**Mus musculus Wnt7a, Protein Wnt-7a [P24383]**

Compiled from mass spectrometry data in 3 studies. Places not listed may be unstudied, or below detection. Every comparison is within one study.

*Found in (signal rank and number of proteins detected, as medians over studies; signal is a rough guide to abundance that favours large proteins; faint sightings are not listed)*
• primary neurons — #4800 of 9200 (1 study)

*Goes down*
• Foxn1 overexpression vs GFP control, both in normoxia — cultured mouse keratinocytes co-cultured with dermal fibroblasts — 1.9-fold

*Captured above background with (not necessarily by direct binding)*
• anti-IgLON5 antibody-induced IgLON5 cluster proximity labeling vs control IgG labeling — primary hippocampal neurons from wild-type neonatal mice cultured to DIV12, biotinylated by antibody-guided proximity labeling — 2.6-fold (n=4)